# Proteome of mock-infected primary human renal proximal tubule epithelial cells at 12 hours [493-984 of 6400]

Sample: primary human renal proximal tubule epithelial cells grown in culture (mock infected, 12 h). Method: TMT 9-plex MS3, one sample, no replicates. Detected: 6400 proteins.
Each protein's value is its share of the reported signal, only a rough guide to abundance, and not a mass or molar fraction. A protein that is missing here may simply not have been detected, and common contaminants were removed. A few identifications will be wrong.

- APP [0.042%]
- NOP58 [0.042%]
- PLS3 [0.042%]
- DDX46 [0.042%]
- SDF4 [0.041%]
- CHMP1A [0.041%]
- LRRFIP1 [0.041%]
- RAB8A [0.041%]
- MIA3 [0.041%]
- EIF4A2 [0.041%]
- RNF213 [0.041%]
- RAI14 [0.041%]
- HNRNPDL [0.041%]
- AIFM1 [0.041%]
- SUCLG2 [0.041%]
- RPL9 [0.041%]
- PGM1 [0.041%]
- LAMC1 [0.04%]
- DSG2 [0.04%]
- ERC1 [0.04%]
- RPS16 [0.04%]
- SF3B2 [0.04%]
- CKB [0.04%]
- ARHGAP1 [0.04%]
- RANGAP1 [0.04%]
- RPL21 [0.04%]
- RDX [0.04%]
- ARFGEF1 [0.04%]
- RAB13 [0.04%]
- ALDH6A1 [0.04%]
- RPS8 [0.04%]
- FLOT1 [0.039%]
- AKR1B1 [0.039%]
- CAVIN1 [0.039%]
- DNM1L [0.039%]
- TPP2 [0.039%]
- RPL7A [0.039%]
- DDX1 [0.039%]
- ITPR3 [0.039%]
- ENO3 [0.039%]
- NANS [0.039%]
- PLOD2 [0.039%]
- MYO1E [0.039%]
- NAPG [0.039%]
- PSMD12 [0.039%]
- DPYSL2 [0.039%]
- MCCC2 [0.039%]
- PPP1R12A [0.038%]
- NASP [0.038%]
- ATP6V1A [0.038%]
- BCLAF1 [0.038%]
- YBX3 [0.038%]
- SON [0.038%]
- BLMH [0.038%]
- CAD [0.038%]
- QARS1 [0.038%]
- ARHGDIA [0.038%]
- ACTR3 [0.038%]
- ATAD3B [0.037%]
- MACROH2A1 [0.037%]
- STXBP2 [0.037%]
- DOCK7 [0.037%]
- NUTF2 [0.037%]
- SOD2 [0.037%]
- RBM39 [0.037%]
- NPC1 [0.037%]
- MYL12A [0.037%]
- CGNL1 [0.037%]
- ACY1 [0.037%]
- DLST [0.037%]
- RUVBL1 [0.037%]
- PPA1 [0.037%]
- PPP5C [0.037%]
- CYB5R3 [0.037%]
- PLAA [0.037%]
- SF3B1 [0.037%]
- SARS [0.037%]
- TNS1 [0.037%]
- ATP6V1B2 [0.037%]
- USP14 [0.036%]
- LMNB1 [0.036%]
- S100A11 [0.036%]
- CNN3 [0.036%]
- RO60 [0.036%]
- YWHAQ [0.036%]
- ATP5PO [0.036%]
- PSMA4 [0.036%]
- RBM14 [0.036%]
- NSUN2 [0.036%]
- EIF3J [0.036%]
- IDE [0.036%]
- RPL30 [0.036%]
- RPS18 [0.036%]
- H1-5 [0.036%]
- SKIC3 [0.036%]
- GOT1 [0.036%]
- SBDS [0.036%]
- TBRG4 [0.036%]
- CD63 [0.036%]
- SHMT1 [0.036%]
- POR [0.036%]
- ROCK2 [0.036%]
- DDX5 [0.036%]
- RPLP2 [0.036%]
- AGPS [0.036%]
- POLDIP3 [0.035%]
- MDH1 [0.035%]
- ATP6V0A1 [0.035%]
- MACROH2A2 [0.035%]
- SEPTIN7 [0.035%]
- PDHA1 [0.035%]
- OXCT1 [0.035%]
- EIF2A [0.035%]
- RPL35 [0.035%]
- KHSRP [0.035%]
- EIF2S1 [0.035%]
- SOD1 [0.035%]
- SLK [0.035%]
- CAPRIN1 [0.035%]
- TRAP1 [0.035%]
- ACSL4 [0.035%]
- HK2 [0.035%]
- LRBA [0.035%]
- PSMA1 [0.035%]
- H1-3 [0.035%]
- SLC25A5 [0.035%]
- PPL [0.035%]
- APEH [0.034%]
- CDH6 [0.034%]
- REEP5 [0.034%]
- HDGF [0.034%]
- TUBA1B [0.034%]
- RTRAF [0.034%]
- HEXA [0.034%]
- EIF3C [0.034%]
- RPL37A [0.034%]
- SERPINB6 [0.034%]
- FAM120A [0.034%]
- IFI16 [0.034%]
- DBNL [0.034%]
- SEC23IP [0.034%]
- SPTBN2 [0.034%]
- SH3BGRL3 [0.034%]
- EIF3M [0.034%]
- PACSIN2 [0.034%]
- EIF3D [0.034%]
- KIF5B [0.034%]
- VAT1 [0.034%]
- CLINT1 [0.034%]
- PRDX3 [0.034%]
- CARMIL1 [0.034%]
- UQCRC1 [0.034%]
- IARS2 [0.034%]
- CAT [0.034%]
- HNRNPH1 [0.034%]
- SERPINE1 [0.034%]
- GLG1 [0.034%]
- CLUH [0.033%]
- BPNT1 [0.033%]
- RPL15 [0.033%]
- SUCLG1 [0.033%]
- SRP54 [0.033%]
- RAB3GAP1 [0.033%]
- VARS1 [0.033%]
- EIF3B [0.033%]
- GRHPR [0.033%]
- RPL29 [0.033%]
- CCAR2 [0.033%]
- MTCL1 [0.033%]
- AMPD2 [0.033%]
- PSMC5 [0.033%]
- FUBP1 [0.033%]
- EHD1 [0.033%]
- USP9X [0.033%]
- RPL14 [0.033%]
- CBR3 [0.033%]
- GATD3 [0.033%]
- GSTP1 [0.033%]
- FTH1 [0.033%]
- NARS1 [0.033%]
- PPP2R1A [0.033%]
- SUCLA2 [0.033%]
- SCARB2 [0.033%]
- RALY [0.032%]
- PEBP1 [0.032%]
- GSS [0.032%]
- ABCE1 [0.032%]
- DNAJA2 [0.032%]
- TRIP11 [0.032%]
- CTNNB1 [0.032%]
- QPRT [0.032%]
- MARS1 [0.032%]
- CCN1 [0.032%]
- NCKAP1 [0.032%]
- RPS6KA3 [0.032%]
- GSTK1 [0.032%]
- IPO5 [0.032%]
- CAPG [0.032%]
- PRMT1 [0.032%]
- EMD [0.032%]
- ASPH [0.032%]
- RPS21 [0.032%]
- ENO2 [0.032%]
- NUP54 [0.032%]
- AKR1A1 [0.032%]
- SF3B3 [0.032%]
- ALDH7A1 [0.032%]
- GLDC [0.032%]
- PSPC1 [0.032%]
- TUBB [0.031%]
- COPS2 [0.031%]
- ETF1 [0.031%]
- AP3B1 [0.031%]
- DNAJB11 [0.031%]
- OGDH [0.031%]
- DCTN2 [0.031%]
- XPO1 [0.031%]
- NOP2 [0.031%]
- ALDH9A1 [0.031%]
- NOLC1 [0.031%]
- P4HA1 [0.031%]
- RPL24 [0.031%]
- WARS1 [0.031%]
- BDH2 [0.031%]
- PGM2 [0.031%]
- PFKL [0.031%]
- EPS8L2 [0.031%]
- PSMB8 [0.031%]
- ATP2B1 [0.031%]
- CSDE1 [0.031%]
- KARS1 [0.031%]
- OSBP [0.031%]
- SEC23A [0.031%]
- DNAJC7 [0.031%]
- PHB1 [0.03%]
- HINT1 [0.03%]
- ARPC3 [0.03%]
- DDX19B [0.03%]
- HOOK1 [0.03%]
- KPNB1 [0.03%]
- XRN2 [0.03%]
- NUDT9 [0.03%]
- TOP2B [0.03%]
- AK3 [0.03%]
- PREP [0.03%]
- CNP [0.03%]
- STRAP [0.03%]
- ETFA [0.03%]
- ACACA [0.03%]
- UCHL1 [0.03%]
- PRKAG1 [0.03%]
- CCDC93 [0.03%]
- BIN1 [0.03%]
- CTSA [0.03%]
- PSMC2 [0.03%]
- EIF3L [0.03%]
- CHCHD3 [0.03%]
- PPME1 [0.03%]
- FAT1 [0.03%]
- SMARCA1 [0.03%]
- GTF2I [0.03%]
- EML4 [0.03%]
- ACAT2 [0.029%]
- ERP44 [0.029%]
- UPF1 [0.029%]
- NAT10 [0.029%]
- MAT2A [0.029%]
- RPL28 [0.029%]
- ELOA [0.029%]
- NUP214 [0.029%]
- VDAC2 [0.029%]
- CLIP2 [0.029%]
- RAN [0.029%]
- SMC3 [0.029%]
- PDIA6 [0.029%]
- DPYSL3 [0.029%]
- GSR [0.029%]
- PSMB7 [0.029%]
- NDUFC2 [0.029%]
- CAB39 [0.029%]
- MYBBP1A [0.029%]
- VCAN [0.029%]
- ANXA7 [0.029%]
- DAB2 [0.029%]
- SPCS2 [0.029%]
- PNPLA6 [0.029%]
- LRPAP1 [0.029%]
- SH3PXD2B [0.029%]
- RUFY1 [0.029%]
- HADH [0.029%]
- MTREX [0.029%]
- CMPK1 [0.029%]
- SRRT [0.028%]
- TUBB6 [0.028%]
- PITPNA [0.028%]
- TBCA [0.028%]
- H2AX [0.028%]
- VPS29 [0.028%]
- SRP68 [0.028%]
- LRRC47 [0.028%]
- LUC7L3 [0.028%]
- CLASP1 [0.028%]
- ACOX1 [0.028%]
- GMFB [0.028%]
- FLOT2 [0.028%]
- LETM1 [0.028%]
- VAPB [0.028%]
- ATP5PD [0.028%]
- KIAA1217 [0.028%]
- ATP6V1C1 [0.028%]
- HP1BP3 [0.028%]
- LPP [0.028%]
- HGS [0.028%]
- PCCB [0.028%]
- EWSR1 [0.028%]
- AIMP1 [0.028%]
- BAIAP2L1 [0.028%]
- RAB11B [0.028%]
- PDHB [0.028%]
- PCNA [0.028%]
- RRP12 [0.028%]
- DNM3 [0.028%]
- ZNF638 [0.028%]
- EXOC2 [0.028%]
- GMDS [0.028%]
- TXNRD1 [0.028%]
- NMT1 [0.027%]
- ERH [0.027%]
- ETFB [0.027%]
- PFAS [0.027%]
- RBM4 [0.027%]
- ACOT7 [0.027%]
- TSFM [0.027%]
- ATP5PF [0.027%]
- PMPCB [0.027%]
- RPL12 [0.027%]
- ARPC5 [0.027%]
- ACAA2 [0.027%]
- XPNPEP1 [0.027%]
- UQCRC2 [0.027%]
- HMGCL [0.027%]
- BTF3 [0.027%]
- CSE1L [0.027%]
- NUP205 [0.027%]
- MT-ATP8 [0.027%]
- RECQL [0.027%]
- GOLGA3 [0.027%]
- TPMT [0.027%]
- ESYT1 [0.027%]
- CHD4 [0.027%]
- ROCK1 [0.027%]
- LASP1 [0.027%]
- USP47 [0.027%]
- SACM1L [0.027%]
- ADK [0.027%]
- ECPAS [0.027%]
- H2AZ1 [0.027%]
- RAB1A [0.027%]
- PTER [0.027%]
- PSMB10 [0.027%]
- TARS1 [0.027%]
- SIAE [0.027%]
- PTPN12 [0.027%]
- PTPN1 [0.027%]
- ARHGEF12 [0.027%]
- EFL1 [0.027%]
- CPT2 [0.027%]
- HNRNPA1 [0.027%]
- GDI1 [0.027%]
- SVIL [0.027%]
- PXN [0.027%]
- HSD17B12 [0.027%]
- TSG101 [0.027%]
- COPS4 [0.027%]
- CAMK2D [0.026%]
- TCERG1 [0.026%]
- PRPF6 [0.026%]
- ACAD9 [0.026%]
- MYDGF [0.026%]
- PALM2AKAP2 [0.026%]
- HCFC1 [0.026%]
- SNX1 [0.026%]
- LUC7L2 [0.026%]
- ATP5IF1 [0.026%]
- EXOC5 [0.026%]
- RPS17 [0.026%]
- PEPD [0.026%]
- PGM3 [0.026%]
- CARS1 [0.026%]
- DDAH1 [0.026%]
- AP3D1 [0.026%]
- NUP93 [0.026%]
- MRPL1 [0.026%]
- ATL3 [0.026%]
- ATP5MG [0.026%]
- ASAH1 [0.026%]
- RALB [0.026%]
- SUGT1 [0.026%]
- STIM1 [0.026%]
- STXBP3 [0.026%]
- EIF5 [0.026%]
- GNG12 [0.026%]
- SLC25A1 [0.026%]
- APLP2 [0.026%]
- SDHA [0.026%]
- SCIN [0.026%]
- KYAT3 [0.026%]
- PIK3C2A [0.026%]
- G3BP1 [0.026%]
- DHX30 [0.025%]
- UACA [0.025%]
- KLC1 [0.025%]
- GMPS [0.025%]
- ERLIN1 [0.025%]
- PTBP1 [0.025%]
- PCBP1 [0.025%]
- ALDH1A1 [0.025%]
- CA2 [0.025%]
- DNAJC13 [0.025%]
- SCFD1 [0.025%]
- RNH1 [0.025%]
- PSMD11 [0.025%]
- MANF [0.025%]
- TXLNA [0.025%]
- RNMT [0.025%]
- DYNC1LI2 [0.025%]
- AKAP13 [0.025%]
- MT-ATP6 [0.025%]
- CYCS [0.025%]
- JPT2 [0.025%]
- ACADS [0.025%]
- RAB7A [0.025%]
- ASCC3 [0.025%]
- UFL1 [0.025%]
- RACK1 [0.025%]
- AGL [0.025%]
- TOR1AIP1 [0.025%]
- PSME1 [0.025%]
- PMPCA [0.024%]
- HARS1 [0.024%]
- RPA1 [0.024%]
- GNPDA1 [0.024%]
- YLPM1 [0.024%]
- STX3 [0.024%]
- CNOT1 [0.024%]
- RPS24 [0.024%]
- USP5 [0.024%]
- GIT1 [0.024%]
- GNAI2 [0.024%]
- SDHB [0.024%]
- GPRIN1 [0.024%]
- NAA15 [0.024%]
- RPS6KA1 [0.024%]
- NQO1 [0.024%]
- NSFL1C [0.024%]
- STT3B [0.024%]
- CUL5 [0.024%]
- FABP3 [0.024%]
- SNRPA [0.024%]
- PPFIBP1 [0.024%]
- CAV1 [0.024%]
- USP7 [0.024%]
- EIF3H [0.024%]
- SEC16A [0.024%]
- FABP5 [0.024%]
- HSDL2 [0.024%]
- API5 [0.024%]
- STOML2 [0.024%]
- DHX29 [0.024%]
- RPS20 [0.024%]
- WASHC2A [0.024%]
- EIF4G3 [0.024%]
- GLB1 [0.024%]
- EIF3E [0.024%]
- POLR2A [0.024%]
- NIT2 [0.024%]
- ALYREF [0.024%]
- NBAS [0.024%]
- PLCB3 [0.024%]
- AGRN [0.023%]
- HSPA1L [0.023%]
- PPID [0.023%]
- NAA10 [0.023%]
- PPP1R21 [0.023%]
- CRYL1 [0.023%]
- GRPEL1 [0.023%]
- FTL [0.023%]
- AHCTF1 [0.023%]
- DCDC2 [0.023%]
- OGA [0.023%]
- CDC5L [0.023%]
- ZMPSTE24 [0.023%]